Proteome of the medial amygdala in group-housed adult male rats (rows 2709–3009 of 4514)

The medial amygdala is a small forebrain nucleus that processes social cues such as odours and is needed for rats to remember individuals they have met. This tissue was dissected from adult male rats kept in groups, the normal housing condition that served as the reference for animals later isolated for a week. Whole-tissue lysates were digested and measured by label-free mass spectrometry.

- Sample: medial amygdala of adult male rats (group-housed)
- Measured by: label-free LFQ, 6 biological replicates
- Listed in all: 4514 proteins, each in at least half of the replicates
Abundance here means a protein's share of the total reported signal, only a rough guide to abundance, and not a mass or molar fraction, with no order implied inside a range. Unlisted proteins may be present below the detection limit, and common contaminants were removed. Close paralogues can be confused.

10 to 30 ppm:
A0A0G2JZ56; A0A0G2K8N1; A0A0G2K9D7; Aarsd1 (Alanyl-tRNA editing protein Aarsd1); Abraxas2 (Abraxas 2, BRISC complex subunit); Acot11 (Acyl-coenzyme A thioesterase 11); Acsl4 (Long-chain-fatty-acid--CoA ligase 4); Acss2 (Propionate--CoA ligase); Adgrb1 (Adhesion G protein-coupled receptor B1); Agap1 (Arf-GAP with GTPase, ANK repeat and PH domain-containing protein 1); Agpat4 (1-acyl-sn-glycerol-3-phosphate acyltransferase delta); Akap9 (A-kinase anchoring protein 9); Ap1s1; Ap3s1 (Adaptor related protein complex 3 subunit sigma 1); Apool (MICOS complex subunit); Appl2 (DCC-interacting protein 13-beta); Arfgap2 (ADP-ribosylation factor GTPase-activating protein 2); Arfgap3 (ADP-ribosylation factor GTPase-activating protein 3); Arhgap39 (Rho GTPase-activating protein 39); Arl15 (ADP-ribosylation factor-like protein 15); Arl2 (ADP-ribosylation factor-like protein 2).
Asah1 (Acid ceramidase); Asl (Argininosuccinate lyase); Asmtl (Acetylserotonin O-methyltransferase-like); Atg2b (Autophagy related 2B); Atg9a (Autophagy-related protein 9A); Atp2c1 (Calcium-transporting ATPase type 2C member 1); Atp8a2 (Phospholipid-transporting ATPase); Atrn (Attractin); Becn1 (Beclin-1); Bmerb1 (bMERB domain-containing protein 1); Bmpr2 (Receptor protein serine/threonine kinase); Bnip2 (BCL2 interacting protein 2); Bphl (Biphenyl hydrolase-like (Serine hydrolase)); Bzw1 (eIF5-mimic protein 2); C1h19orf12 (Similar to human chromosome 19 open reading frame 12); C1qtnf4; Camkk2 (Calcium/calmodulin-dependent protein kinase kinase 2); Capn5 (Calpain-5); Carhsp1 (Calcium-regulated heat stable protein 1); Cast (Calpastatin); Castor2 (Cytosolic arginine sensor for mTORC1 subunit 2).
Cav1 (Caveolin-1); Cbl (E3 ubiquitin-protein ligase CBL); Ccar1 (Cell division cycle and apoptosis regulator protein 1); Ccdc25 (Coiled-coil domain-containing protein 25); Ccdc50 (Coiled-coil domain-containing protein 50); Ccdc88a (Coiled coil domain containing 88A); Ccdc92 (Coiled-coil domain containing 92); Ccny (Cyclin Y); Cdip1 (Cell death-inducing p53-target protein 1); Cenpv (Centromere protein V); Chmp5 (Charged multivesicular body protein 5); Chmp6 (Charged multivesicular body protein 6); Chmp7 (Charged multivesicular body protein 7); Clcn3 (H(+)/Cl(-) exchange transporter 3); Clmn (Calmin); Clvs2 (Clavesin-2); Cnot1 (CCR4-NOT transcription complex, subunit 1); Cntn4 (Contactin-4); Col6a2 (Collagen type VI alpha 2 chain); Coq3 (Ubiquinone biosynthesis O-methyltransferase, mitochondrial); Coq5 (2-methoxy-6-polyprenyl-1,4-benzoquinol methylase, mitochondrial).
Coq6 (Ubiquinone biosynthesis monooxygenase COQ6, mitochondrial); Coq9 (Ubiquinone biosynthesis protein COQ9, mitochondrial); Cp (Ceruloplasmin); Cpt1a (Carnitine O-palmitoyltransferase 1, liver isoform); Cryz (Quinone oxidoreductase); Daam1 (Dishevelled associated activator of morphogenesis 1); Dad1 (Dolichyl-diphosphooligosaccharide--protein glycosyltransferase subunit DAD1); Ddhd1 (DDHD domain containing 1); Ddx42 (ATP-dependent RNA helicase DDX42); Dek (Protein DEK); Denr (Density-regulated protein); Dgkg (Diacylglycerol kinase gamma); Dguok (Deoxyguanosine kinase); Dhcr7 (7-dehydrocholesterol reductase); Dhx30 (ATP-dependent RNA helicase DHX30); Dkc1 (H/ACA ribonucleoprotein complex subunit DKC1); Dnajc13 (DnaJ heat shock protein family (Hsp40) member C13); Dnajc7 (DnaJ homolog subfamily C member 7); Dock9 (Dedicator of cytokinesis 9); Dpm1 (Dolichol-phosphate mannosyltransferase subunit 1); Drg1 (Developmentally-regulated GTP-binding protein 1).
Ehbp1 (EH domain binding protein 1); Elavl2 (ELAV-like protein 2); Elavl3 (ELAV-like protein); Emc7 (Endoplasmic reticulum membrane protein complex subunit 7); Emc8 (ER membrane protein complex subunit 8); Eps8 (Epidermal growth factor receptor kinase substrate 8); Erlec1 (Endoplasmic reticulum lectin); Esyt2 (Extended synaptotagmin-2); Evi5l (Ecotropic viral integration site 5-like); Exoc6 (Exocyst complex component 6); Faah (Fatty-acid amide hydrolase 1); Faf1 (FAS-associated factor 1); Fam162a (Protein FAM162A); Fhip1b (FHF complex subunit HOOK-interacting protein 1B); Fkbp1b (Peptidyl-prolyl cis-trans isomerase FKBP1B); Fkbp5; Fn3k (protein-ribulosamine 3-kinase); Fnbp1l (Formin-binding protein 1-like); Fundc2 (FUN14 domain-containing protein 2); Gabrg2 (Gamma-aminobutyric acid receptor subunit gamma-2); Galnt16 (Polypeptide N-acetylgalactosaminyltransferase).
Gatm (Glycine amidinotransferase, mitochondrial); Gcsh (Glycine cleavage system H protein, mitochondrial); Get1 (Guided entry of tail-anchored proteins factor 1); Ghitm (Growth hormone-inducible transmembrane protein); Gigyf2 (GRB10 interacting GYF protein 2); Glyr1 (Cytokine-like nuclear factor N-PAC); Gmpr2 (GMP reductase); Gprasp1 (G-protein coupled receptor-associated sorting protein 1); Gprin2 (G protein regulated inducer of neurite outgrowth 2); Gprin3; Grik5 (Glutamate receptor ionotropic, kainate 5); Grk6 (G protein-coupled receptor kinase 6); Grm2 (Metabotropic glutamate receptor 2); Grn (Progranulin); Grsf1 (G-rich sequence factor 1); Gsdme (Gasdermin E); Gtf2i (General transcription factor II-I); Hace1 (E3 ubiquitin-protein ligase HACE1); Hadh (Hydroxyacyl-coenzyme A dehydrogenase, mitochondrial); Hbs1l (HBS1-like protein); Hccs (Holocytochrome c-type synthase).
Hdgfl2 (Hepatoma-derived growth factor-related protein 2); Hectd4; Hmga1 (High mobility group protein HMG-I/HMG-Y); Hmgn5 (High mobility group nucleosome-binding domain-containing protein 5); Hp (Haptoglobin); Ica1 (Islet cell autoantigen 1); Ildr2 (Immunoglobulin-like domain containing receptor 2); Ilk (Scaffold protein ILK); Ilvbl (2-hydroxyacyl-CoA lyase 2); Inpp5a (Inositol polyphosphate-5-phosphatase A); Itm2c (Integral membrane protein 2C); Kiaa1549 (KIAA1549 homolog); Kidins220 (Kinase D-interacting substrate of 220 kDa); Kif5a (Kinesin heavy chain isoform 5A); Lama2 (Laminin subunit alpha 2); Lama4 (Laminin subunit alpha-4); Lamtor1 (Ragulator complex protein LAMTOR1); Lman2l (Lectin, mannose-binding 2-like); Lmbrd2 (LMBR1 domain containing 2); Lnpep (Leucyl-cystinyl aminopeptidase); LOC681355.
Lrrc40 (Leucine rich repeat containing 40); Lrsam1 (Leucine rich repeat and sterile alpha motif containing 1); Lsm2 (LSM2 homolog, U6 small nuclear RNA and mRNA degradation associated); Lsm4; Lypla1 (Acyl-protein thioesterase 1); M0R6W5; M0RBS7; Map6d1; Map7 (Microtubule-associated protein 7); Mark3 (MAP/microtubule affinity-regulating kinase 3); Mcat (Malonyl-CoA-acyl carrier protein transacylase); Mecr (Enoyl-[acyl-carrier-protein] reductase, mitochondrial); Mical3 (F-actin monooxygenase); Micu1 (Calcium uptake protein 1, mitochondrial); Mindy2 (Ubiquitin carboxyl-terminal hydrolase); Mlst8 (Target of rapamycin complex subunit LST8); Mmab (Metabolism of cobalamin associated B); Mon2 (Protein MON2 homolog); Mrps27 (Small ribosomal subunit protein mS27); Mtmr7 (Myotubularin related protein 7); Mtrex (Exosome RNA helicase MTR4).
Myl3/Myl1 (Myosin light chain 3); Myo1c (Unconventional myosin-Ic); Nav1 (Neuron navigator 1); Ndel1 (Nuclear distribution protein nudE-like 1); Ngb (Neuroglobin); Nherf2 (Na(+)/H(+) exchange regulatory cofactor NHE-RF2); Niban2 (Protein Niban 2); Nr2f2 (COUP transcription factor 2); Nrbp1 (Nuclear receptor-binding protein); Nub1 (Negative regulator of ubiquitin-like proteins 1); Nucb2 (Nucleobindin-2); Numa1 (Nuclear mitotic apparatus protein 1); P0CD96 (Overexpressed in colon carcinoma 1 protein homolog); P80349 (Fuctinin-3); Pacs2 (Phosphofurin acidic cluster sorting protein 2); Pbdc1 (Polysaccharide biosynthesis domain containing 1); Pcbp3 (Poly(RC) binding protein 3); Pcdh10 (Protocadherin 10); Pcdh17 (Protocadherin 17); Pfdn5 (Prefoldin subunit 5); Pfkfb2 (6-phosphofructo-2-kinase/fructose-2,6-bisphosphatase 2).
Pgbd5 (PiggyBac transposable element derived 5); Pip4k2c (Phosphatidylinositol 5-phosphate 4-kinase type-2 gamma); Pir (Pirin); Pitpnb (Phosphatidylinositol transfer protein beta isoform); Pmpca (Mitochondrial-processing peptidase subunit alpha); Pnma8b (PNMA family member 8B); Pnn (Pinin); Pon2 (Serum paraoxonase/arylesterase 2); Ppfia4 (Liprin-alpha-4); Ppil1 (Peptidyl-prolyl cis-trans isomerase); Ppm1g (Protein phosphatase 1G); Ppp1r12b (Protein phosphatase 1 regulatory subunit); Ppp2r2d (Serine/threonine-protein phosphatase 2A 55 kDa regulatory subunit B delta isoform); Ppp2r5b (Serine/threonine-protein phosphatase 2A 56 kDa regulatory subunit beta isoform); Ppp2r5c; Preb (Guanine nucleotide-exchange factor SEC12); Prkab2 (5'-AMP-activated protein kinase subunit beta-2); Prkag2 (Protein kinase AMP-activated non-catalytic subunit gamma 2); Prpf38b (Pre-mRNA-splicing factor 38B); Psd (PH and SEC7 domain-containing protein 1); Psd2 (Pleckstrin and Sec7 domain containing 2).
Ptdss1 (Phosphatidylserine synthase 1); Ptdss2 (Phosphatidylserine synthase 2); Pten (Phosphatidylinositol 3,4,5-trisphosphate 3-phosphatase and dual-specificity protein phosphatase PTEN); Ptk2 (Focal adhesion kinase 1); Ptp4a2 (Protein tyrosine phosphatase type IVA 2); Ptpn5 (Tyrosine-protein phosphatase non-receptor type 5); Ptpre (Receptor-type tyrosine-protein phosphatase epsilon); Rab15 (Ras-related protein Rab-15); Rab31 (Ras-related protein Rab-31); Rab8a (Ras-related protein Rab-8A); Ralgapb (Ral GTPase-activating protein subunit beta); Raly (RCG37353, isoform CRA_b); Rap2c (Ras-related protein Rap-2); Rasa3 (Ras GTPase-activating protein 3); Rasal2 (RAS protein activator like 2); Rbfox3 (RNA binding protein fox-1 homolog); Rbm3 (RNA-binding protein 3); Rbm39 (RNA-binding protein 39); Rbmx (RNA-binding motif protein, X chromosome); Rbp1 (Retinol-binding protein 1); Rcc2 (Protein RCC2).
Reps2 (RALBP1 associated Eps domain containing 2); Rpl22l2 (Ribosomal protein L22-like 2); Rusf1 (RUS family member 1); Scn3b (Sodium channel regulatory subunit beta-3); Sco1; Sdc3 (Syndecan-3); Sdr39u1 (Short chain dehydrogenase/reductase family 39U, member 1); Sec61b; Serpina3k (Serine protease inhibitor A3K); Sestd1 (SEC14 domain and spectrin repeat-containing protein 1); Setd2 (Histone-lysine N-methyltransferase); Sez6l (Seizure 6-like protein); Sgtb (Small glutamine-rich tetratricopeptide repeat-containing protein beta); Slc22a23 (Solute carrier family 22 member 23); Slc7a11; Slc7a8 (Large neutral amino acids transporter small subunit 2); Sms (Spermine synthase); Smu1 (WD40 repeat-containing protein SMU1); Smyd5 (Protein-lysine N-trimethyltransferase SMYD5); Snap47 (Synaptosomal-associated protein 47); Snrnp40 (U5 small nuclear ribonucleoprotein 40 kDa protein).
Sos1 (SOS Ras/Rac guanine nucleotide exchange factor 1); Spcs1 (Signal peptidase complex subunit 1); Spg7 (Mitochondrial inner membrane m-AAA protease component paraplegin); Spire1 (Spire-type actin nucleation factor 1); Srsf4 (Serine and arginine rich splicing factor 4); Ssbp1 (Single-stranded DNA-binding protein, mitochondrial); Stambp (STAM-binding protein); Stat3 (Signal transducer and activator of transcription 3); Stat5b (Signal transducer and activator of transcription 5B); Stmn3 (Stathmin-3); Stxbp3 (Syntaxin binding protein 3); Sv2c (Synaptic vesicle glycoprotein 2C); Syt11 (Synaptotagmin-11); Syt3 (Synaptotagmin-3); Tacc1 (Transforming, acidic coiled-coil containing protein 1); Tagln2 (Transgelin-2); Tcea1 (Transcription elongation factor A protein 1); Tgm2 (Protein-glutamine gamma-glutamyltransferase 2); Thnsl1 (Threonine synthase-like 1); Thnsl2 (Threonine synthase-like 2); Tiam1.
Timm10 (Mitochondrial import inner membrane translocase subunit Tim10); Tjp2 (Tight junction protein 2); Tm9sf3 (Transmembrane 9 superfamily member); Tm9sf4 (Transmembrane 9 superfamily member 4); Tmcc2 (Transmembrane and coiled-coil domain family 2); Tmed9 (Transmembrane emp24 domain-containing protein 9); Tmem121b (Transmembrane protein 121B); Tmem38a (Trimeric intracellular cation channel type A); Top1 (DNA topoisomerase 1); Tpbg (Trophoblast glycoprotein); Trappc2b (Trafficking protein particle complex subunit 2B); Trim9 (E3 ubiquitin-protein ligase TRIM9); Tsc2 (Tuberin); Txn2 (Thioredoxin, mitochondrial); Vac14 (Protein VAC14 homolog); Vipas39 (Spermatogenesis-defective protein 39 homolog); Vps18 (Vacuolar protein sorting-associated protein 18 homolog); Vps35l (VPS35 endosomal protein-sorting factor-like); Vps39 (VPS39 subunit of HOPS complex); Washc5 (WASH complex subunit 5); Wdr11 (WD repeat domain 11).
Wdr26 (WD repeat-containing protein 26); Wdr6 (tRNA (34-2'-O)-methyltransferase regulator WDR6); Wipf2 (WAS/WASL interacting protein family, member 2); Wnk1 (Serine/threonine-protein kinase WNK1); Zer1 (Protein zer-1 homolog); Zfhx4 (Zinc finger homeobox 4); Zfp207 (RCG33491, isoform CRA_b).